# Polar metabolites in mouse pancreatic tumour interstitial fluid compared with plasma

Interstitial fluid was spun out of pancreatic ductal adenocarcinomas growing in the mouse pancreas and compared with plasma from tumour-bearing mice collected by cardiac puncture. Interstitial fluid is the extracellular fluid that perfuses a tumour, so its composition indicates which nutrients tumour cells can actually access. Absolute concentrations were measured by negative-mode hydrophilic-interaction LC-MS using chemical standards and isotope-labelled internal standards.

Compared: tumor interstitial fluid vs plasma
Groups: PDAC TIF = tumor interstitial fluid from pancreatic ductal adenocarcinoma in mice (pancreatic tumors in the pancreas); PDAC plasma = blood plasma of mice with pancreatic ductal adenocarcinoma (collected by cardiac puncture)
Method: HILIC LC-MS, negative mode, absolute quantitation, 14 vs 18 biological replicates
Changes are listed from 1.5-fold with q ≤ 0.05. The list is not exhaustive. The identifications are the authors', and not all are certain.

Of 41 compounds compared, 20 were higher and 8 lower in “PDAC TIF” than in “PDAC plasma”.

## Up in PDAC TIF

| metabolite | factor |
| --- | --- |
| 3-Phosphoglyceric acid | 22× |
| Hexose phosphate | 17× |
| Glucose 6-phosphate | 17× |
| Phosphoethanolamine | 16× |
| UDP-N-acetylglucosamine | 16× |
| Glutamic acid | 12× |
| Ribose 5-phosphate | 11× |
| Uracil | 11× |
| Aspartic acid | 8.2× |
| UDP-glucose | 6.2× |
| Sorbitol | 5.5× |
| Dihydroxyacetone phosphate | 4.6× |
| GMP | 4.5× |
| 5'-Methylthioadenosine | 3.8× |
| Malic acid | 3.5× |
| Thiamine | 3× |
| Argininosuccinic acid | 2.8× |
| 2-Hydroxybutyric acid | 2.5× |
| Glyceric acid | 2.3× |
| Xanthine | 2.1× |

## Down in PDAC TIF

| metabolite | factor |
| --- | --- |
| Pyruvic acid | 4× |
| Thymidine | 3.5× |
| 3-Methylpyruvic acid | 2.7× |
| Glucose | 2.3× |
| 2-Oxoglutaric acid | 2.3× |
| 3-Methyl-2-oxovaleric acid | 2.1× |
| cis-Aconitic acid | 1.9× |
| 3-Hydroxybutyric acid | 1.8× |

Glucose and pyruvate are lower in tumour fluid than in plasma, consistent with nutrient consumption by the tumour, and thymidine is also lower. The strongest increases are in intracellular metabolites such as 3-phosphoglycerate, hexose phosphates, UDP-N-acetylglucosamine and phosphoethanolamine, which may partly come from dying cells or cell breakage during fluid isolation.